**Proteome of CI-arrested early embryos from crosses with wAlbB-infected Aedes aegypti males [1-346 of 1038]**

Embryos were collected within 20 minutes of egg laying from Aedes aegypti crosses that give cytoplasmic incompatibility (CI). In CI, sperm from males carrying the Wolbachia strain wAlbB are altered during their development, so that embryos from uninfected females arrest early. The embryos were examined for Wolbachia CI factor proteins, which would be passed on with the sperm if those proteins act directly in the embryo.

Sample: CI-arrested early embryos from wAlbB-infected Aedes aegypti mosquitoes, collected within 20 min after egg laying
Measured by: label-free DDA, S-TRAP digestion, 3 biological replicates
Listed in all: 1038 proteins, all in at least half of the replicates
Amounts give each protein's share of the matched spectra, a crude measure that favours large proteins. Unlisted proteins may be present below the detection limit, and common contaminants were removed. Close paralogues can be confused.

| rank | gene name | name | amount (%) |
| --- | --- | --- | --- |
| 1 | 5567518 | Uncharacterized protein | 9.3 |
| 2 | VGA1 | Vitellogenin-A1 | 7.9 |
| 3 | 5573342 | Uncharacterized protein | 7.6 |
| 4 | 5567551 | Vitellogenin C | 6.2 |
| 5 | 5577714 | Uncharacterized protein | 0.81 |
| 6 | VCP | Vitellogenic carboxypeptidase | 0.75 |
| 7 | 5568117 | Carboxypeptidase | 0.75 |
| 8 | 110678734 | Heat shock cognate 70 | 0.64 |
| 9 | 5565921 | Alpha-1,4 glucan phosphorylase | 0.6 |
| 10 | 5564921 | Tr-type G domain-containing protein | 0.52 |
| 11 | 110680223 | Heat shock cognate 70 | 0.48 |
| 12 | 5575238 | Heat shock protein 83 | 0.46 |
| 13 | 5565405 | Heat shock protein 83 | 0.46 |
| 14 | 5576244 | Tubulin beta chain | 0.44 |
| 15 | 23687516 | Elongation factor 1-alpha | 0.39 |
| 16 | 5575032 | Heat shock protein 60 | 0.39 |
| 17 | 23687404 | Glyceraldehyde-3-phosphate dehydrogenase | 0.37 |
| 18 | 5568355 | glutathione transferase | 0.37 |
| 19 | 5573778 | Staphylococcal nuclease domain-containing protein | 0.37 |
| 20 | 5576737 | Cytosol aminopeptidase domain-containing protein | 0.36 |
| 21 | 5575914 | ATP synthase subunit alpha | 0.35 |
| 22 | 5574648 | Elongation factor 1-gamma | 0.35 |
| 23 | 5571293 | Glycerol-3-phosphate dehydrogenase | 0.35 |
| 24 | 5571172 | Uncharacterized protein | 0.35 |
| 25 | 5570509 | Protein disulfide-isomerase | 0.34 |
| 26 | 5571557 | Prolyl endopeptidase | 0.34 |
| 27 | 5568403 | Uncharacterized protein | 0.34 |
| 28 | TPx | thioredoxin-dependent peroxiredoxin | 0.33 |
| 29 | 5580315 | Aconitate hydratase, mitochondrial | 0.32 |
| 30 | 5566485 | Multifunctional fusion protein | 0.32 |
| 31 | 5567031 | Fructose-bisphosphate aldolase | 0.31 |
| 32 | 5576268 | Uncharacterized protein | 0.31 |
| 33 | 5580166 | Triosephosphate isomerase | 0.31 |
| 34 | 5576214 | ATP synthase subunit beta | 0.3 |
| 35 | 5577999 | ATP synthase subunit beta | 0.3 |
| 36 | 5567014 | Alpha-mannosidase | 0.3 |
| 37 | 5564768 | transketolase | 0.3 |
| 38 | 5569520 | Malate dehydrogenase | 0.29 |
| 39 | 5572254 | Pyruvate carboxylase | 0.29 |
| 40 | 5574404 | 14-3-3 protein epsilon | 0.28 |
| 41 | 5572840 | T-complex protein 1 subunit gamma | 0.28 |
| 42 | 5565441 | Protein disulfide-isomerase | 0.28 |
| 43 | 5565544 | ADP/ATP translocase | 0.28 |
| 44 | 5572923 | enoyl-CoA hydratase | 0.27 |
| 45 | 5563940 | Aromatic-L-amino-acid decarboxylase | 0.27 |
| 46 | 5571596 | arginine kinase | 0.27 |
| 47 | 5570686 | RNA helicase | 0.27 |
| 48 | 5573545 | vesicle-fusing ATPase | 0.26 |
| 49 | B2t | Tubulin beta chain | 0.26 |
| 50 | 110676139 | Heat shock 70 kDa protein cognate 4 | 0.26 |
| 51 | 5570243 | 40S ribosomal protein S3 | 0.26 |
| 52 | 5570233 | Malate dehydrogenase, mitochondrial | 0.25 |
| 53 | 5574526 | Actin | 0.24 |
| 54 | 5570276 | aconitate hydratase | 0.24 |
| 55 | 5576245 | Tubulin beta chain | 0.24 |
| 56 | 5576532 | Aspartate aminotransferase | 0.24 |
| 57 | VhaA | V-type proton ATPase catalytic subunit A | 0.23 |
| 58 | 5568211 | Tubulin alpha chain | 0.23 |
| 59 | 5576841 | Heat shock protein 83 | 0.22 |
| 60 | 23687871 | Angiotensin-converting enzyme | 0.22 |
| 61 | 5577489 | Tubulin alpha chain | 0.22 |
| 62 | RNR1 | Ribonucleoside-diphosphate reductase | 0.22 |
| 63 | 5573651 | Ribonucleoside-diphosphate reductase | 0.22 |
| 64 | 5576840 | Bifunctional purine biosynthesis protein ATIC | 0.21 |
| 65 | 5571930 | Transaldolase | 0.21 |
| 66 | 23687721 | Elongation factor 1-alpha | 0.21 |
| 67 | 5576950 | Rab GDP dissociation inhibitor | 0.21 |
| 68 | 110680755 | Peptidyl-prolyl cis-trans isomerase | 0.21 |
| 69 | 110676568 | Uncharacterized protein | 0.21 |
| 70 | 5571397 | Mitochondrial aldehyde dehydrogenase | 0.21 |
| 71 | mAAT | Aspartate aminotransferase | 0.21 |
| 72 | 110680777 | Putative serine protease | 0.2 |
| 73 | 5566298 | Isocitrate dehydrogenase | 0.2 |
| 74 | 5572968 | Small ribosomal subunit protein uS5 | 0.2 |
| 75 | 5567942 | Uncharacterized protein | 0.2 |
| 76 | 5571265 | Peptidase M20 dimerisation domain-containing protein | 0.2 |
| 77 | 5577893 | Catalase | 0.2 |
| 78 | 5566596 | E1 ubiquitin-activating enzyme | 0.19 |
| 79 | 5572725 | Ribosomal protein L4 | 0.19 |
| 80 | 23687599 | Uncharacterized protein | 0.19 |
| 81 | 5576348 | Saccharopine dehydrogenase NADP binding domain-containing protein | 0.19 |
| 82 | AAEL000109 | Enolase-phosphatase E1 | 0.18 |
| 83 | 110681150 | Enolase-phosphatase E1 | 0.18 |
| 84 | 5573673 | Enoyl reductase (ER) domain-containing protein | 0.18 |
| 85 | 110676232 | 40S ribosomal protein S4 | 0.18 |
| 86 | 5567790 | Enolase-phosphatase E1 | 0.18 |
| 87 | 5576765 | T-complex protein 1 subunit theta | 0.18 |
| 88 | 5572509 | Glycogen debranching enzyme | 0.18 |
| 89 | 5578459 | T-complex protein 1 subunit eta | 0.18 |
| 90 | 110678530 | Endoplasmic reticulum chaperone BIP | 0.17 |
| 91 | 5577568 | Peptidyl-prolyl cis-trans isomerase | 0.17 |
| 92 | 5567857 | 26S proteasome non-ATPase regulatory subunit 2 | 0.17 |
| 93 | 5569078 | threonine--tRNA ligase | 0.17 |
| 94 | 5576170 | Nucleoside diphosphate kinase | 0.17 |
| 95 | 110679353 | Uncharacterized protein | 0.17 |
| 96 | 23687735 | Uncharacterized protein | 0.17 |
| 97 | 5565156 | Uncharacterized protein | 0.17 |
| 98 | 5580329 | Small ribosomal subunit protein RACK1 | 0.16 |
| 99 | 5575826 | Tubulin alpha chain | 0.16 |
| 100 | 5572681 | Apolipophorins | 0.16 |
| 101 | 5572898 | Exuperantia SAM-like domain-containing protein | 0.16 |
| 102 | 14-3-3zeta | 14-3-3 protein zeta | 0.16 |
| 103 | 5576082 | Peptidase M24 domain-containing protein | 0.16 |
| 104 | 5576472 | thioredoxin-disulfide reductase (NADPH) | 0.16 |
| 105 | PGK | Phosphoglycerate kinase | 0.16 |
| 106 | 5567259 | 6-phosphogluconate dehydrogenase, decarboxylating | 0.16 |
| 107 | 5577723 | RNA helicase | 0.16 |
| 108 | 5573132 | Uncharacterized protein | 0.16 |
| 109 | 5572284 | Small ribosomal subunit protein uS4 | 0.16 |
| 110 | 5565955 | Tubulin beta chain | 0.15 |
| 111 | 5569465 | Uncharacterized protein | 0.15 |
| 112 | 5576957 | Puromycin-sensitive aminopeptidase | 0.15 |
| 113 | 5564133 | NADP-dependent oxidoreductase domain-containing protein | 0.15 |
| 114 | 5580259 | Ribosomal protein L7 | 0.15 |
| 115 | 5573974 | 60S acidic ribosomal protein P0 | 0.15 |
| 116 | 110676297 | Nucleoside diphosphate kinase | 0.15 |
| 117 | 5578156 | Ubiquitin-ribosomal protein eS31 fusion protein | 0.15 |
| 118 | 5579172 | Ubiquitin-like domain-containing protein | 0.15 |
| 119 | 5573744 | Superoxide dismutase | 0.15 |
| 120 | 5577561 | Uncharacterized protein | 0.15 |
| 121 | Ub52 | Ubiquitin-ribosomal protein eL40 fusion protein | 0.15 |
| 122 | 5566847 | Ubiquitin-like domain-containing protein | 0.15 |
| 123 | 5576054 | Band 7 domain-containing protein | 0.15 |
| 124 | 5569067 | Alanine--tRNA ligase | 0.15 |
| 125 | 5566959 | 60S ribosomal protein L7a | 0.15 |
| 126 | 5578532 | Electron transfer flavoprotein subunit alpha | 0.15 |
| 127 | 5579472 | T-complex protein 1 subunit beta | 0.15 |
| 128 | 5571390 | Uncharacterized protein | 0.15 |
| 129 | 5571763 | GTP-binding nuclear protein | 0.15 |
| 130 | 5565085 | 26S proteasome regulatory subunit 8 | 0.14 |
| 131 | 5572644 | Mitochondrial porin | 0.14 |
| 132 | 5574515 | Mitochondrial phosphate carrier protein | 0.14 |
| 133 | AAEL005901 | Small ribosomal subunit protein eS1 | 0.14 |
| 134 | 5568526 | T-complex protein 1 subunit zeta | 0.14 |
| 135 | Tctp | Translationally-controlled tumor protein homolog | 0.14 |
| 136 | 5568471 | 14-3-3 protein zeta | 0.14 |
| 137 | RpL5 | Large ribosomal subunit protein uL18 | 0.14 |
| 138 | 5570205 | fumarate hydratase | 0.14 |
| 139 | 5570455 | Adenosylhomocysteinase | 0.14 |
| 140 | 5573623 | 1,4-alpha-glucan branching enzyme | 0.14 |
| 141 | 5569122 | Ferritin | 0.14 |
| 142 | 5580008 | Peptidase C1A papain C-terminal domain-containing protein | 0.14 |
| 143 | RpS16 | Small ribosomal subunit protein uS9 | 0.13 |
| 144 | 5577095 | Glucose-6-phosphate isomerase | 0.13 |
| 145 | 5569124 | Ferritin | 0.13 |
| 146 | 5571664 | Enolase | 0.13 |
| 147 | 5574197 | acetyl-CoA C-acyltransferase | 0.13 |
| 148 | 5567329 | Cytosolic fatty-acid binding proteins domain-containing protein | 0.13 |
| 149 | 5575377 | Actin-interacting protein 1 | 0.13 |
| 150 | 5579064 | Uncharacterized protein | 0.13 |
| 151 | 5577048 | Importin subunit alpha | 0.13 |
| 152 | 5573704 | Uncharacterized protein | 0.13 |
| 153 | 5577035 | 26S proteasome regulatory subunit 7 | 0.13 |
| 154 | 5567839 | Calreticulin | 0.13 |
| 155 | 5565777 | TATA-binding protein interacting (TIP20) domain-containing protein | 0.13 |
| 156 | FERH | Ferritin heavy chain | 0.13 |
| 157 | 5576478 | 26S proteasome non-ATPase regulatory subunit 1 | 0.12 |
| 158 | 5574980 | 26S protease regulatory subunit 6a | 0.12 |
| 159 | 5574590 | Hydroxysteroid dehydrogenase-like protein 2 | 0.12 |
| 160 | 5577719 | Profilin | 0.12 |
| 161 | 5569529 | Large ribosomal subunit protein uL6 | 0.12 |
| 162 | 5566172 | Uncharacterized protein | 0.12 |
| 163 | 5565931 | Electron transfer flavoprotein subunit beta | 0.12 |
| 164 | 5566442 | phosphoribosylformylglycinamidine synthase | 0.12 |
| 165 | 5564469 | Medium-chain specific acyl-CoA dehydrogenase, mitochondrial | 0.12 |
| 166 | 110678949 | Ribosomal protein L3 | 0.12 |
| 167 | AAEL002956 | Probable citrate synthase 1, mitochondrial | 0.12 |
| 168 | AAEL011789 | Probable citrate synthase 2, mitochondrial | 0.12 |
| 169 | CPB1 | Carboxypeptidase B1 | 0.12 |
| 170 | 5577354 | Cytosol aminopeptidase | 0.12 |
| 171 | 5574667 | Annexin | 0.12 |
| 172 | 5570139 | 40S ribosomal protein S8 | 0.12 |
| 173 | 5566981 | long-chain-fatty-acid--CoA ligase | 0.12 |
| 174 | 5575366 | Tyrosinase copper-binding domain-containing protein | 0.11 |
| 175 | VATB | Vacuolar proton pump subunit B | 0.11 |
| 176 | 5568916 | Puromycin-sensitive aminopeptidase | 0.11 |
| 177 | 5567491 | Uncharacterized protein | 0.11 |
| 178 | 5573851 | Thioredoxin | 0.11 |
| 179 | 5572005 | Dihydroorotase | 0.11 |
| 180 | 5565366 | Very long-chain specific acyl-CoA dehydrogenase, mitochondrial | 0.11 |
| 181 | 5565954 | Uncharacterized protein | 0.11 |
| 182 | 5568749 | 4-nitrophenylphosphatase | 0.11 |
| 183 | 5572071 | T-complex protein 1 subunit epsilon | 0.11 |
| 184 | 5572365 | Small ribosomal subunit protein uS13 | 0.11 |
| 185 | 5576366 | Dipeptidyl peptidase 3 | 0.11 |
| 186 | 5573644 | SUMO-activating enzyme subunit | 0.11 |
| 187 | 5567592 | Histone acetyltransferase type B catalytic subunit | 0.11 |
| 188 | 5579795 | Actin depolymerizing factor | 0.11 |
| 189 | 5568618 | Protein phosphatase PP2A regulatory subunit A | 0.11 |
| 190 | 5570429 | Thioredoxin domain-containing protein | 0.11 |
| 191 | 5568428 | Dihydropteridine reductase | 0.11 |
| 192 | 5572967 | Uncharacterized protein | 0.11 |
| 193 | 5571854 | Prohibitin | 0.11 |
| 194 | 5568842 | fructose-bisphosphatase | 0.11 |
| 195 | 5578759 | Leukotriene A(4) hydrolase | 0.11 |
| 196 | 5568116 | Uncharacterized protein | 0.11 |
| 197 | 5577380 | Luciferin 4-monooxygenase | 0.11 |
| 198 | 110680553 | Vacuolar proton pump subunit B | 0.11 |
| 199 | 5568998 | AAA+ ATPase domain-containing protein | 0.11 |
| 200 | 5576571 | Deoxyuridine 5'-triphosphate nucleotidohydrolase | 0.1 |
| 201 | 5565051 | 26S proteasome regulatory complex ATPase RPT4 | 0.1 |
| 202 | 5572564 | Histone-binding protein RBBP4 N-terminal domain-containing protein | 0.1 |
| 203 | eIF3-S10 | Eukaryotic translation initiation factor 3 subunit A | 0.1 |
| 204 | 5570170 | Uncharacterized protein | 0.1 |
| 205 | 5575967 | Aminopeptidase | 0.1 |
| 206 | 5571150 | ATP synthase subunit gamma | 0.1 |
| 207 | 5565629 | Pyruvate kinase | 0.1 |
| 208 | 5568019 | S-(hydroxymethyl)glutathione dehydrogenase | 0.1 |
| 209 | 5568521 | Dihydrolipoyl dehydrogenase | 0.1 |
| 210 | 5577478 | Ribosomal protein | 0.1 |
| 211 | 5571230 | Serine/threonine-protein phosphatase | 0.099 |
| 212 | 5569310 | Phosphatidylethanolamine-binding protein | 0.099 |
| 213 | 5573211 | Polyadenylate-binding protein | 0.099 |
| 214 | 110677764 | Large ribosomal subunit protein uL13 | 0.098 |
| 215 | 5575828 | 26S proteasome regulatory chain 4 | 0.098 |
| 216 | 5577369 | Isocitrate dehydrogenase | 0.098 |
| 217 | 5576266 | 26S proteasome subunit S9 | 0.098 |
| 218 | 110681114 | Lipocalin/cytosolic fatty-acid binding domain-containing protein | 0.097 |
| 219 | 5564238 | Tubulin alpha chain | 0.097 |
| 220 | 5575843 | 26S proteasome regulatory subunit S3 | 0.096 |
| 221 | 5563904 | Enoyl-CoA hydratase, mitochondrial | 0.096 |
| 222 | 5570108 | Small ribosomal subunit protein uS2 | 0.096 |
| 223 | AAEL008083 | Small ribosomal subunit protein uS2 | 0.096 |
| 224 | 5580073 | Ferritin | 0.096 |
| 225 | 5579919 | 60S ribosomal protein L18a | 0.096 |
| 226 | 5570999 | Exportin-2 | 0.095 |
| 227 | 5571783 | T-complex protein 1 subunit alpha | 0.095 |
| 228 | 5580070 | Obg-like ATPase 1 | 0.095 |
| 229 | 5568940 | Farnesoic acid O-methyl transferase domain-containing protein | 0.094 |
| 230 | 5571409 | Thioredoxin domain-containing protein | 0.094 |
| 231 | 110676831 | Large ribosomal subunit protein uL16 | 0.094 |
| 232 | 5568430 | Succinate--CoA ligase | 0.093 |
| 233 | Moe | Moesin/ezrin/radixin homolog 1 | 0.093 |
| 234 | 5569750 | Moesin/ezrin/radixin homolog 1 | 0.093 |
| 235 | 5565755 | RNA helicase | 0.092 |
| 236 | 5571564 | 40S ribosomal protein S15/S22 | 0.092 |
| 237 | 5565869 | Proteasome subunit alpha type | 0.091 |
| 238 | 5580010 | Peptidase C1A papain C-terminal domain-containing protein | 0.091 |
| 239 | AAEL001134 | Probable methylmalonate-semialdehyde/malonate-semialdehyde dehydrogenase [acylating], mitochondrial | 0.091 |
| 240 | 5573712 | Uncharacterized protein | 0.09 |
| 241 | AAEL012172 | S-methyl-5'-thioadenosine phosphorylase | 0.09 |
| 242 | 5579168 | Proteasome subunit alpha type | 0.09 |
| 243 | 110680260 | PCI domain-containing protein | 0.09 |
| 244 | 5576217 | 3-hydroxyacyl-CoA dehydrogenase | 0.089 |
| 245 | 5571775 | Carboxypeptidase | 0.089 |
| 246 | 5563729 | Aldehyde dehydrogenase domain-containing protein | 0.088 |
| 247 | 5573654 | Trifunctional purine biosynthetic protein adenosine-3 | 0.087 |
| 248 | 5564161 | Stress-induced-phosphoprotein 1 | 0.086 |
| 249 | 5564797 | Uncharacterized protein | 0.086 |
| 250 | 5580252 | DNA replication licensing factor MCM6 | 0.086 |
| 251 | 5568694 | Uncharacterized protein | 0.086 |
| 252 | 5564976 | Glyoxylate/hydroxypyruvate reductase | 0.086 |
| 253 | 5573827 | 40S ribosomal protein S19 | 0.085 |
| 254 | 5572666 | Sepiapterin reductase | 0.085 |
| 255 | 5574682 | Epoxide hydrolase | 0.085 |
| 256 | 5573557 | Glucosidase II subunit alpha | 0.085 |
| 257 | 5565927 | Uncharacterized protein | 0.085 |
| 258 | 5579525 | Large ribosomal subunit protein uL11 | 0.084 |
| 259 | 5575274 | Succinate--CoA ligase | 0.084 |
| 260 | 5572090 | 40S ribosomal protein S7 | 0.084 |
| 261 | 5565979 | 60S ribosomal protein L13 | 0.084 |
| 262 | 5567100 | Proteasome subunit alpha type | 0.083 |
| 263 | 5578293 | Clathrin heavy chain | 0.083 |
| 264 | 5577996 | Large ribosomal subunit protein eL32 | 0.082 |
| 265 | 5564130 | NADP-dependent oxidoreductase domain-containing protein | 0.081 |
| 266 | 5564517 | Translin | 0.081 |
| 267 | eIF3-S9 | Eukaryotic translation initiation factor 3 subunit B | 0.08 |
| 268 | 5569547 | Eukaryotic translation initiation factor 3 subunit B | 0.08 |
| 269 | 5565353 | Methionine aminopeptidase 2 | 0.08 |
| 270 | 5578622 | PurE domain-containing protein | 0.08 |
| 271 | 5578147 | thioredoxin-dependent peroxiredoxin | 0.08 |
| 272 | 5575790 | Sodium/potassium-transporting ATPase subunit alpha | 0.08 |
| 273 | 5574484 | Proteasome subunit beta | 0.08 |
| 274 | 5572673 | Aldehyde dehydrogenase domain-containing protein | 0.08 |
| 275 | 5575495 | Uncharacterized protein | 0.08 |
| 276 | PCNA | Proliferating cell nuclear antigen | 0.08 |
| 277 | 5564146 | 26S proteasome regulatory complex subunit RPN5/PSMD12 | 0.08 |
| 278 | 5572470 | Large ribosomal subunit protein uL13 | 0.08 |
| 279 | 5579901 | 10 kDa heat shock protein, mitochondrial | 0.079 |
| 280 | 5572559 | Uncharacterized protein | 0.079 |
| 281 | 5579417 | Transferrin | 0.078 |
| 282 | 23687815 | Mitochondrial 2-oxoglutarate/malate carrier protein | 0.078 |
| 283 | 5570244 | Large ribosomal subunit protein eL6 | 0.078 |
| 284 | 5572836 | Protein disulfide isomerase | 0.078 |
| 285 | 5567015 | Alpha-mannosidase | 0.077 |
| 286 | 5572750 | phosphoglucomutase (alpha-D-glucose-1,6-bisphosphate-dependent) | 0.076 |
| 287 | 5568587 | Ubiquitin carboxyl-terminal hydrolase | 0.076 |
| 288 | 5565246 | glutamate synthase (NADH) | 0.076 |
| 289 | 5576838 | Replication protein A subunit | 0.075 |
| 290 | 5567070 | Large ribosomal subunit protein uL24 | 0.075 |
| 291 | 110678859 | 26S proteasome non-ATPase regulatory subunit 6 | 0.075 |
| 292 | 5568141 | Calcium-transporting ATPase | 0.075 |
| 293 | 110681328 | Cysteine proteinase | 0.075 |
| 294 | 5570505 | Uncharacterized protein | 0.075 |
| 295 | 5578405 | Uncharacterized protein | 0.075 |
| 296 | 5574912 | Aspartate--tRNA ligase, cytoplasmic | 0.074 |
| 297 | 5568292 | 2-oxoglutarate dehydrogenase, mitochondrial | 0.074 |
| 298 | 5568716 | Proteasome subunit beta | 0.074 |
| 299 | 23687553 | Ketoreductase domain-containing protein | 0.073 |
| 300 | 5566843 | Large ribosomal subunit protein eL33 | 0.073 |
| 301 | 5569514 | T-complex protein 1 subunit delta | 0.072 |
| 302 | 5578313 | Ribosomal protein S5 | 0.072 |
| 303 | RpS6 | Small ribosomal subunit protein eS6 | 0.072 |
| 304 | 5568690 | ADP-ribosylation factor | 0.072 |
| 305 | eIF3-S8 | Eukaryotic translation initiation factor 3 subunit C | 0.072 |
| 306 | 5567848 | Large ribosomal subunit protein uL2 | 0.072 |
| 307 | 5577034 | 60S ribosomal protein L11 | 0.072 |
| 308 | 110675493 | Large ribosomal subunit protein eL28 | 0.072 |
| 309 | 5575037 | 60S ribosomal protein L27 | 0.071 |
| 310 | 5568474 | Uncharacterized protein | 0.071 |
| 311 | 5574844 | Large ribosomal subunit protein eL14 | 0.07 |
| 312 | 5564545 | Proteasome subunit alpha type | 0.07 |
| 313 | 5578388 | Eukaryotic translation initiation factor 2 subunit 1 | 0.07 |
| 314 | 23687573 | Cysteine proteinase | 0.07 |
| 315 | 5573963 | protein-synthesizing GTPase | 0.07 |
| 316 | 40sRpS13 | Small ribosomal subunit protein uS15 | 0.07 |
| 317 | 5576758 | Ribosomal protein L15 | 0.069 |
| 318 | 5571571 | S-phase kinase-associated protein 1 | 0.069 |
| 319 | 23687936 | Large ribosomal subunit protein uL23 N-terminal domain-containing protein | 0.068 |
| 320 | 5568414 | Protein yellow | 0.068 |
| 321 | 110681562 | Heat shock protein 70 B2 | 0.067 |
| 322 | 5571444 | Putative nuclear transport receptor ranbp7/ranbp8 importin beta superfamily | 0.067 |
| 323 | 5576287 | Delta(3,5)-Delta(2,4)-dienoyl-CoA isomerase, mitochondrial | 0.067 |
| 324 | 5564392 | CDGSH iron-sulfur domain-containing protein 2 homologue | 0.067 |
| 325 | 5569945 | Bleomycin hydrolase | 0.067 |
| 326 | 5569582 | Large ribosomal subunit protein eL22 | 0.067 |
| 327 | 5566079 | Small ubiquitin-related modifier | 0.067 |
| 328 | 5570230 | Ketoreductase domain-containing protein | 0.066 |
| 329 | 5566092 | Cytochrome c oxidase subunit 4 | 0.066 |
| 330 | 5564922 | Putative prohibitins and stomatins of the pid superfamily protein | 0.066 |
| 331 | 5573968 | ATP synthase subunit O, mitochondrial | 0.066 |
| 332 | 5567695 | Superoxide dismutase | 0.065 |
| 333 | 5564860 | RNA helicase | 0.065 |
| 334 | RpL18 | Large ribosomal subunit protein eL18 | 0.065 |
| 335 | 5565962 | Large ribosomal subunit protein eL30 | 0.065 |
| 336 | 5572582 | Proteasome subunit alpha type | 0.064 |
| 337 | 5567383 | Proteasome subunit alpha type | 0.064 |
| 338 | 5568633 | Peroxisomal multifunctional enzyme type 2 | 0.064 |
| 339 | 110680993 | Electron transfer flavoprotein alpha subunit C-terminal domain-containing protein | 0.064 |
| 340 | 5564798 | ATP synthase subunit d, mitochondrial | 0.064 |
| 341 | 110674428 | Uncharacterized protein | 0.063 |
| 342 | 5577180 | Ubiquitin carboxyl-terminal hydrolase | 0.063 |
| 343 | 5575082 | ribose-5-phosphate isomerase | 0.063 |
| 344 | 5568453 | Uncharacterized protein | 0.063 |
| 345 | 5575931 | Aldehyde dehydrogenase domain-containing protein | 0.062 |
| 346 | 5575654 | Fumarylacetoacetase | 0.062 |

Vitellogenin-A1 and vitellogenin C, together with two uncharacterized proteins, dominate the list, and vitellogenic carboxypeptidase is also abundant. The vitellogenins and the carboxypeptidase are maternally supplied yolk proteins that fill the freshly laid egg. Chaperones, glycolytic enzymes and translation factors follow, typical of the maternal stockpile an egg uses before the zygote's own genes switch on.